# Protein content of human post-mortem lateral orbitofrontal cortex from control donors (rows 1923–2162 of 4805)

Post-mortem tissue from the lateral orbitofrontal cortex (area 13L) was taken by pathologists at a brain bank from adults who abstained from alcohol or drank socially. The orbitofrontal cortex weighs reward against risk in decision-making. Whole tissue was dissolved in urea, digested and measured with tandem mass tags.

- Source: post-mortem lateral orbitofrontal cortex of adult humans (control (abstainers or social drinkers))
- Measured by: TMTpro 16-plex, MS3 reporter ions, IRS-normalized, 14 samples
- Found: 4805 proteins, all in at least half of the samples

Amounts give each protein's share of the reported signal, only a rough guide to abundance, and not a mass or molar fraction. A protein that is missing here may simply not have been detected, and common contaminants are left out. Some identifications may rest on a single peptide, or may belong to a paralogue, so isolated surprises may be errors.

| symbol | protein id | name | share (ppm) | found in |
| --- | --- | --- | --- | --- |
| PRRT3 | Q5FWE3 | Proline-rich transmembrane protein 3 | 37 | 14/14 |
| ITFG1 | Q8TB96 | T-cell immunomodulatory protein | 37 | 14/14 |
| TTC1 | Q99614 | Tetratricopeptide repeat protein 1 | 37 | 14/14 |
| HPX | P02790 | Hemopexin | 37 | 14/14 |
| LRPAP1 | P30533 | Alpha-2-macroglobulin receptor-associated protein | 37 | 14/14 |
| FNBP1 | Q96RU3 | Formin-binding protein 1 | 37 | 14/14 |
| CPT1A | P50416 | Carnitine O-palmitoyltransferase 1, liver isoform | 37 | 14/14 |
| CCDC91 | Q7Z6B0 | Coiled-coil domain-containing protein 91 | 37 | 14/14 |
| COPS7A | Q9UBW8 | COP9 signalosome complex subunit 7a | 37 | 14/14 |
| DDHD2 | O94830 | Triacylglycerol hydrolase DDHD2 | 37 | 14/14 |
| NUMA1 | Q14980 | Nuclear mitotic apparatus protein 1 | 37 | 14/14 |
| MLC1 | Q15049 | Membrane protein MLC1 | 37 | 14/14 |
| ACTR10 | Q9NZ32 | Actin-related protein 10 | 37 | 14/14 |
| SYT2 | Q8N9I0 | Synaptotagmin-2 | 37 | 14/14 |
| ITPA | Q9BY32 | Inosine triphosphate pyrophosphatase | 36 | 14/14 |
| PTPRN2 | Q92932 | Receptor-type tyrosine-protein phosphatase N2 | 36 | 14/14 |
| MYO1B | O43795 | Unconventional myosin-Ib | 36 | 14/14 |
| PDCD6 | O75340 | Programmed cell death protein 6 | 36 | 14/14 |
| VPS33A | Q96AX1 | Vacuolar protein sorting-associated protein 33A | 36 | 14/14 |
| CNTFR | P26992 | Ciliary neurotrophic factor receptor subunit alpha | 36 | 14/14 |
| ADGRL1 | O94910 | Adhesion G protein-coupled receptor L1 | 36 | 14/14 |
| GMPR2 | Q9P2T1 | GMP reductase 2 | 36 | 14/14 |
| SORD | Q00796 | Sorbitol dehydrogenase | 36 | 14/14 |
| CACNA1B | Q00975 | Voltage-dependent N-type calcium channel subunit alpha-1B | 36 | 14/14 |
| PALM2AKAP2 | Q9Y2D5 | PALM2-AKAP2 fusion protein | 36 | 14/14 |
| FBXL16 | Q8N461 | F-box/LRR-repeat protein 16 | 36 | 14/14 |
| SRRT | Q9BXP5 | Serrate RNA effector molecule homolog | 36 | 14/14 |
| SLC4A8 | Q2Y0W8 | Electroneutral sodium bicarbonate exchanger 1 | 36 | 14/14 |
| TMT1A | Q9H8H3 | Thiol S-methyltransferase TMT1A | 36 | 14/14 |
| GNPDA2 | Q8TDQ7 | Glucosamine-6-phosphate deaminase 2 | 36 | 14/14 |
| LAMP1 | P11279 | Lysosome-associated membrane glycoprotein 1 | 36 | 14/14 |
| PLCG1 | P19174 | 1-phosphatidylinositol 4,5-bisphosphate phosphodiesterase gamma-1 | 36 | 14/14 |
| PLCL1 | Q15111 | Inactive phospholipase C-like protein 1 | 36 | 14/14 |
| HNMT | P50135 | Histamine N-methyltransferase | 36 | 14/14 |
| RNMT | O43148 | mRNA cap guanine-N(7) methyltransferase | 36 | 14/14 |
| PSMD7 | P51665 | 26S proteasome non-ATPase regulatory subunit 7 | 36 | 14/14 |
| FDXR | P22570 | NADPH:adrenodoxin oxidoreductase, mitochondrial | 36 | 14/14 |
| SPRYD4 | Q8WW59 | SPRY domain-containing protein 4 | 36 | 14/14 |
| UBE2Z | Q9H832 | Ubiquitin-conjugating enzyme E2 Z | 36 | 14/14 |
| GSTT2 | P0CG29 | Glutathione S-transferase theta-2 | 36 | 14/14 |
| BRSK1 | Q8TDC3 | Serine/threonine-protein kinase BRSK1 | 35 | 14/14 |
| CPNE8 | Q86YQ8 | Copine-8 | 35 | 14/14 |
| MTRES1 | Q9P0P8 | Mitochondrial transcription rescue factor 1 | 35 | 14/14 |
| NENF | Q9UMX5 | Neudesin | 35 | 14/14 |
| CFB | P00751 | Complement factor B | 35 | 14/14 |
| ZC2HC1A | Q96GY0 | Zinc finger C2HC domain-containing protein 1A | 35 | 14/14 |
| SERPINI1 | Q99574 | Neuroserpin | 35 | 14/14 |
| CHORDC1 | Q9UHD1 | Cysteine and histidine-rich domain-containing protein 1 | 35 | 14/14 |
| RPL27 | P61353 | Large ribosomal subunit protein eL27 | 35 | 14/14 |
| PSMD4 | P55036 | 26S proteasome non-ATPase regulatory subunit 4 | 35 | 14/14 |
| HYCC2 | Q8IXS8 | Hyccin 2 | 35 | 14/14 |
| CPNE4 | Q96A23 | Copine-4 | 35 | 14/14 |
| LGALS3BP | Q08380 | Galectin-3-binding protein | 35 | 14/14 |
| HDHD3 | Q9BSH5 | Haloacid dehalogenase-like hydrolase domain-containing protein 3 | 35 | 14/14 |
| RBSN | Q9H1K0 | Rabenosyn-5 | 35 | 14/14 |
| FAM136A | Q96C01 | Protein FAM136A | 35 | 14/14 |
| RDH11 | Q8TC12 | Retinol dehydrogenase 11 | 35 | 14/14 |
| RAB1B | Q9H0U4 | Ras-related protein Rab-1B | 35 | 14/14 |
| ANKRD24 | Q8TF21 | Ankyrin repeat domain-containing protein 24 | 35 | 14/14 |
| TMED7 | Q9Y3B3 | Transmembrane emp24 domain-containing protein 7 | 35 | 14/14 |
| KCTD8 | Q6ZWB6 | BTB/POZ domain-containing protein KCTD8 | 35 | 14/14 |
| PSMB6 | P28072 | Proteasome subunit beta type-6 | 35 | 14/14 |
| PPM1F | P49593 | Protein phosphatase 1F | 35 | 14/14 |
| CARMIL2 | Q6F5E8 | Capping protein, Arp2/3 and myosin-I linker protein 2 | 35 | 14/14 |
| GSTM5 | P46439 | Glutathione S-transferase Mu 5 | 35 | 14/14 |
| MCAM | P43121 | Cell surface glycoprotein MUC18 | 35 | 14/14 |
| FRRS1L | Q9P0K9 | DOMON domain-containing protein FRRS1L | 35 | 14/14 |
| CD200 | P41217 | OX-2 membrane glycoprotein | 35 | 14/14 |
| F3 | P13726 | Tissue factor | 34 | 14/14 |
| ITSN2 | Q9NZM3 | Intersectin-2 | 34 | 14/14 |
| BAG5 | Q9UL15 | BAG family molecular chaperone regulator 5 | 34 | 14/14 |
| LIN7A | O14910 | Protein lin-7 homolog A | 34 | 14/14 |
| BOLA2 | Q9H3K6 | BolA-like protein 2 | 34 | 14/14 |
| SPAG9 | O60271 | C-Jun-amino-terminal kinase-interacting protein 4 | 34 | 14/14 |
| RGN | Q15493 | Regucalcin | 34 | 14/14 |
| CLCN3 | P51790 | H(+)/Cl(-) exchange transporter 3 | 34 | 14/14 |
| CETN2 | P41208 | Centrin-2 | 34 | 14/14 |
| DUT | P33316 | Deoxyuridine 5'-triphosphate nucleotidohydrolase, mitochondrial | 34 | 14/14 |
| TKFC | Q3LXA3 | Triokinase/FMN cyclase | 34 | 14/14 |
| MTOR | P42345 | Serine/threonine-protein kinase mTOR | 34 | 14/14 |
| RASA1 | P20936 | Ras GTPase-activating protein 1 | 34 | 14/14 |
| RAB4A | P20338 | Ras-related protein Rab-4A | 34 | 14/14 |
| ETF1 | P62495 | Eukaryotic peptide chain release factor subunit 1 | 34 | 14/14 |
| SLC6A11 | P48066 | Sodium- and chloride-dependent GABA transporter 3 | 34 | 14/14 |
| RPL17 | P18621 | Large ribosomal subunit protein uL22 | 34 | 14/14 |
| RPL15 | P61313 | Large ribosomal subunit protein eL15 | 34 | 14/14 |
| OPALIN | Q96PE5 | Opalin | 34 | 14/14 |
| IGSF9B | Q9UPX0 | Protein turtle homolog B | 34 | 14/14 |
| ASTN1 | O14525 | Astrotactin-1 | 34 | 14/14 |
| PTPN5 | P54829 | Tyrosine-protein phosphatase non-receptor type 5 | 34 | 14/14 |
| TJP2 | Q9UDY2 | Tight junction protein 2 | 34 | 14/14 |
| CPT2 | P23786 | Carnitine O-palmitoyltransferase 2, mitochondrial | 34 | 14/14 |
| SLC39A10 | Q9ULF5 | Zinc transporter ZIP10 | 34 | 14/14 |
| SCG5 | P05408 | Neuroendocrine protein 7B2 | 34 | 14/14 |
| NCOA7 | Q8NI08 | Nuclear receptor coactivator 7 | 34 | 14/14 |
| CNKSR2 | Q8WXI2 | Connector enhancer of kinase suppressor of ras 2 | 34 | 14/14 |
| ARFGEF2 | Q9Y6D5 | Brefeldin A-inhibited guanine nucleotide-exchange protein 2 | 34 | 14/14 |
| PRMT1 | Q99873 | Protein arginine N-methyltransferase 1 | 34 | 14/14 |
| GUK1 | Q16774 | Guanylate kinase | 34 | 14/14 |
| SMARCC2 | Q8TAQ2 | SWI/SNF complex subunit SMARCC2 | 34 | 14/14 |
| KHDRBS3 | O75525 | KH domain-containing, RNA-binding, signal transduction-associated protein 3 | 34 | 14/14 |
| M6PR | P20645 | Cation-dependent mannose-6-phosphate receptor | 34 | 14/14 |
| MPST | P25325 | 3-mercaptopyruvate sulfurtransferase | 34 | 14/14 |
| ADK | P55263 | Adenosine kinase | 33 | 14/14 |
| MOB4 | Q9Y3A3 | MOB-like protein phocein | 33 | 14/14 |
| PLXNA2 | O75051 | Plexin-A2 | 33 | 14/14 |
| APPL1 | Q9UKG1 | DCC-interacting protein 13-alpha | 33 | 14/14 |
| NDUFA3 | O95167 | NADH dehydrogenase [ubiquinone] 1 alpha subcomplex subunit 3 | 33 | 14/14 |
| RPL27A | P46776 | Large ribosomal subunit protein uL15 | 33 | 14/14 |
| NKIRAS1 | Q9NYS0 | NF-kappa-B inhibitor-interacting Ras-like protein 1 | 33 | 14/14 |
| NDUFAF4 | Q9P032 | NADH dehydrogenase [ubiquinone] 1 alpha subcomplex assembly factor 4 | 33 | 14/14 |
| PAM | P19021 | Peptidyl-glycine alpha-amidating monooxygenase | 33 | 14/14 |
| CZIB | Q9NWV4 | CXXC motif containing zinc binding protein | 33 | 14/14 |
| VPS53 | Q5VIR6 | Vacuolar protein sorting-associated protein 53 homolog | 33 | 14/14 |
| MAPK10 | P53779 | Mitogen-activated protein kinase 10 | 33 | 14/14 |
| VCPIP1 | Q96JH7 | Deubiquitinating protein VCPIP1 | 33 | 14/14 |
| C2CD5 | Q86YS7 | C2 domain-containing protein 5 | 33 | 14/14 |
| STOM | P27105 | Stomatin | 33 | 14/14 |
| SYAP1 | Q96A49 | Synapse-associated protein 1 | 33 | 14/14 |
| DOCK4 | Q8N1I0 | Dedicator of cytokinesis protein 4 | 33 | 14/14 |
| NME3 | Q13232 | Nucleoside diphosphate kinase 3 | 33 | 14/14 |
| TGM7 | Q96PF1 | Protein-glutamine gamma-glutamyltransferase Z | 33 | 7/14 |
| PAK2 | Q13177 | Serine/threonine-protein kinase PAK 2 | 33 | 14/14 |
| TMED2 | Q15363 | Transmembrane emp24 domain-containing protein 2 | 33 | 14/14 |
| EDF1 | O60869 | Endothelial differentiation-related factor 1 | 33 | 14/14 |
| RABGGTB | P53611 | Geranylgeranyl transferase type-2 subunit beta | 32 | 14/14 |
| INF2 | Q27J81 | Inverted formin-2 | 32 | 14/14 |
| RANBP6 | O60518 | Ran-binding protein 6 | 32 | 14/14 |
| PPP2R5C | Q13362 | Serine/threonine-protein phosphatase 2A 56 kDa regulatory subunit gamma isoform | 32 | 14/14 |
| MYO6 | Q9UM54 | Unconventional myosin-VI | 32 | 14/14 |
| WFS1 | O76024 | Wolframin | 32 | 14/14 |
| CTPS1 | P17812 | CTP synthase 1 | 32 | 14/14 |
| VPS4A | Q9UN37 | Vacuolar protein sorting-associated protein 4A | 32 | 14/14 |
| METAP2 | P50579 | Methionine aminopeptidase 2 | 32 | 14/14 |
| SNRPD3 | P62318 | Small nuclear ribonucleoprotein Sm D3 | 32 | 14/14 |
| DOC2A | Q14183 | Double C2-like domain-containing protein alpha | 32 | 14/14 |
| DDRGK1 | Q96HY6 | DDRGK domain-containing protein 1 | 32 | 14/14 |
| RAB39B | Q96DA2 | Ras-related protein Rab-39B | 32 | 14/14 |
| PRMT5 | O14744 | Protein arginine N-methyltransferase 5 | 32 | 14/14 |
| FHIT | P49789 | Bis(5'-adenosyl)-triphosphatase | 32 | 14/14 |
| APOB | P04114 | Apolipoprotein B-100 | 32 | 14/14 |
| RAB2B | Q8WUD1 | Ras-related protein Rab-2B | 32 | 14/14 |
| ABCE1 | P61221 | ATP-binding cassette sub-family E member 1 | 32 | 14/14 |
| FAM81A | Q8TBF8 | Protein FAM81A | 32 | 14/14 |
| TRAPPC4 | Q9Y296 | Trafficking protein particle complex subunit 4 | 32 | 14/14 |
| RPS24 | P62847 | Small ribosomal subunit protein eS24 | 32 | 14/14 |
| KATNAL1 | Q9BW62 | Katanin p60 ATPase-containing subunit A-like 1 | 32 | 14/14 |
| SORT1 | Q99523 | Sortilin | 32 | 14/14 |
| DNPH1 | O43598 | 5-hydroxymethyl-dUMP N-hydrolase | 32 | 14/14 |
| PTGFRN | Q9P2B2 | Prostaglandin F2 receptor negative regulator | 31 | 14/14 |
| EXOC3 | O60645 | Exocyst complex component 3 | 31 | 14/14 |
| UBA3 | Q8TBC4 | NEDD8-activating enzyme E1 catalytic subunit | 31 | 14/14 |
| TPM2 | P07951 | Tropomyosin beta chain | 31 | 14/14 |
| GFM1 | Q96RP9 | Elongation factor G, mitochondrial | 31 | 14/14 |
| MTX3 | Q5HYI7 | Metaxin-3 | 31 | 14/14 |
| CAMSAP3 | Q9P1Y5 | Calmodulin-regulated spectrin-associated protein 3 | 31 | 14/14 |
| MCEE | Q96PE7 | Methylmalonyl-CoA epimerase, mitochondrial | 31 | 14/14 |
| KPNA3 | O00505 | Importin subunit alpha-4 | 31 | 14/14 |
| BCS1L | Q9Y276 | Mitochondrial chaperone BCS1 | 31 | 14/14 |
| TOMM22 | Q9NS69 | Mitochondrial import receptor subunit TOM22 homolog | 31 | 14/14 |
| RAB11FIP5 | Q9BXF6 | Rab11 family-interacting protein 5 | 31 | 14/14 |
| GPD1 | P21695 | Glycerol-3-phosphate dehydrogenase [NAD(+)], cytoplasmic | 31 | 14/14 |
| TBC1D10B | Q4KMP7 | TBC1 domain family member 10B | 31 | 14/14 |
| CCDC22 | O60826 | Coiled-coil domain-containing protein 22 | 31 | 14/14 |
| PLEKHA6 | Q9Y2H5 | Pleckstrin homology domain-containing family A member 6 | 31 | 14/14 |
| SNRPD2 | P62316 | Small nuclear ribonucleoprotein Sm D2 | 31 | 14/14 |
| ARHGEF11 | O15085 | Rho guanine nucleotide exchange factor 11 | 31 | 14/14 |
| FAM171B | Q6P995 | Protein FAM171B | 31 | 14/14 |
| PNPT1 | Q8TCS8 | Polyribonucleotide nucleotidyltransferase 1, mitochondrial | 31 | 14/14 |
| ITGB1 | P05556 | Integrin beta-1 | 31 | 14/14 |
| FYN | P06241 | Tyrosine-protein kinase Fyn | 31 | 14/14 |
| PEX19 | P40855 | Peroxisomal biogenesis factor 19 | 31 | 14/14 |
| HSPA13 | P48723 | Heat shock 70 kDa protein 13 | 31 | 14/14 |
| AARSD1 | Q9BTE6 | Alanyl-tRNA editing protein Aarsd1 | 31 | 14/14 |
| STXBP5L | Q9Y2K9 | Syntaxin-binding protein 5-like | 31 | 14/14 |
| IGHM | P01871 | Immunoglobulin heavy constant mu | 31 | 14/14 |
| RAB27B | O00194 | Ras-related protein Rab-27B | 31 | 14/14 |
| ADCY2 | Q08462 | Adenylate cyclase type 2 | 31 | 14/14 |
| RAB8B | Q92930 | Ras-related protein Rab-8B | 31 | 14/14 |
| SEL1L | Q9UBV2 | Protein sel-1 homolog 1 | 31 | 14/14 |
| GAPDHS | O14556 | Glyceraldehyde-3-phosphate dehydrogenase, testis-specific | 31 | 14/14 |
| PSMB3 | P49720 | Proteasome subunit beta type-3 | 30 | 14/14 |
| TAF15 | Q92804 | TATA-binding protein-associated factor 2N | 30 | 14/14 |
| TRA2B | P62995 | Transformer-2 protein homolog beta | 30 | 14/14 |
| SLC27A4 | Q6P1M0 | Long-chain fatty acid transport protein 4 | 30 | 14/14 |
| SYNJ2BP | P57105 | Synaptojanin-2-binding protein | 30 | 14/14 |
| NUDT21 | O43809 | Cleavage and polyadenylation specificity factor subunit 5 | 30 | 14/14 |
| TP53BP1 | Q12888 | TP53-binding protein 1 | 30 | 14/14 |
| C2CD4C | Q8TF44 | C2 calcium-dependent domain-containing protein 4C | 30 | 14/14 |
| UFC1 | Q9Y3C8 | Ubiquitin-fold modifier-conjugating enzyme 1 | 30 | 14/14 |
| FN3KRP | Q9HA64 | Ketosamine-3-kinase | 30 | 14/14 |
| PRPF8 | Q6P2Q9 | Pre-mRNA-processing-splicing factor 8 | 30 | 14/14 |
| MARK1 | Q9P0L2 | Serine/threonine-protein kinase MARK1 | 30 | 14/14 |
| BGN | P21810 | Biglycan | 30 | 14/14 |
| PTMA | P06454 | Prothymosin alpha | 30 | 14/14 |
| DOCK3 | Q8IZD9 | Dedicator of cytokinesis protein 3 | 30 | 14/14 |
| DAAM1 | Q9Y4D1 | Disheveled-associated activator of morphogenesis 1 | 30 | 14/14 |
| STMN3 | Q9NZ72 | Stathmin-3 | 30 | 14/14 |
| ITGB8 | P26012 | Integrin beta-8 | 30 | 14/14 |
| SCYL1 | Q96KG9 | N-terminal kinase-like protein | 30 | 14/14 |
| AVL9 | Q8NBF6 | Late secretory pathway protein AVL9 homolog | 30 | 14/14 |
| ATL3 | Q6DD88 | Atlastin-3 | 30 | 14/14 |
| C11orf54 | Q9H0W9 | Ester hydrolase C11orf54 | 30 | 14/14 |
| RPS26 | P62854 | Small ribosomal subunit protein eS26 | 30 | 14/14 |
| ALDH3A2 | P51648 | Aldehyde dehydrogenase family 3 member A2 | 30 | 14/14 |
| GC | P02774 | Vitamin D-binding protein | 30 | 14/14 |
| EEF1E1 | O43324 | Eukaryotic translation elongation factor 1 epsilon-1 | 30 | 14/14 |
| CRTAC1 | Q9NQ79 | Cartilage acidic protein 1 | 30 | 14/14 |
| EXOG | Q9Y2C4 | Nuclease EXOG, mitochondrial | 30 | 14/14 |
| SNRPB | P14678 | Small nuclear ribonucleoprotein-associated proteins B and B' | 30 | 14/14 |
| VPS18 | Q9P253 | Vacuolar protein sorting-associated protein 18 homolog | 30 | 14/14 |
| RPL21 | P46778 | Large ribosomal subunit protein eL21 | 29 | 14/14 |
| PSMB2 | P49721 | Proteasome subunit beta type-2 | 29 | 14/14 |
| PCDH7 | O60245 | Protocadherin-7 | 29 | 14/14 |
| AKR7A2 | O43488 | Aflatoxin B1 aldehyde reductase member 2 | 29 | 14/14 |
| TMX4 | Q9H1E5 | Thioredoxin-related transmembrane protein 4 | 29 | 14/14 |
| WASL | O00401 | Actin nucleation-promoting factor WASL | 29 | 14/14 |
| EPDR1 | Q9UM22 | Mammalian ependymin-related protein 1 | 29 | 14/14 |
| EIF2AK2 | P19525 | Interferon-induced, double-stranded RNA-activated protein kinase | 29 | 14/14 |
| APRT | P07741 | Adenine phosphoribosyltransferase | 29 | 14/14 |
| USP11 | P51784 | Ubiquitin carboxyl-terminal hydrolase 11 | 29 | 14/14 |
| NPY | P01303 | Pro-neuropeptide Y | 29 | 14/14 |
| CCDC177 | Q9NQR7 | Coiled-coil domain-containing protein 177 | 29 | 14/14 |
| WIPI2 | Q9Y4P8 | WD repeat domain phosphoinositide-interacting protein 2 | 29 | 14/14 |
| BCAT1 | P54687 | Branched-chain-amino-acid aminotransferase, cytosolic | 29 | 14/14 |
| TTR | P02766 | Transthyretin | 29 | 14/14 |
| SNRPA | P09012 | U1 small nuclear ribonucleoprotein A | 29 | 14/14 |
| SHMT2 | P34897 | Serine hydroxymethyltransferase, mitochondrial | 29 | 14/14 |
| EWSR1 | Q01844 | RNA-binding protein EWS | 29 | 14/14 |
| ABCD3 | P28288 | ATP-binding cassette sub-family D member 3 | 29 | 14/14 |
| FAM131B | Q86XD5 | Protein FAM131B | 29 | 14/14 |
| TXNDC5 | Q8NBS9 | Thioredoxin domain-containing protein 5 | 28 | 14/14 |
| PICALM | Q13492 | Phosphatidylinositol-binding clathrin assembly protein | 28 | 14/14 |
| TXNDC12 | O95881 | Thioredoxin domain-containing protein 12 | 28 | 14/14 |
| KIFBP | Q96EK5 | KIF-binding protein | 28 | 14/14 |
| PPFIA4 | O75335 | Liprin-alpha-4 | 28 | 14/14 |
| LGI3 | Q8N145 | Leucine-rich repeat LGI family member 3 | 28 | 14/14 |
| GAD1 | Q99259 | Glutamate decarboxylase 1 | 28 | 14/14 |
| TNPO2 | O14787 | Transportin-2 | 28 | 14/14 |
| PAFAH1B2 | P68402 | Platelet-activating factor acetylhydrolase IB subunit alpha2 | 28 | 14/14 |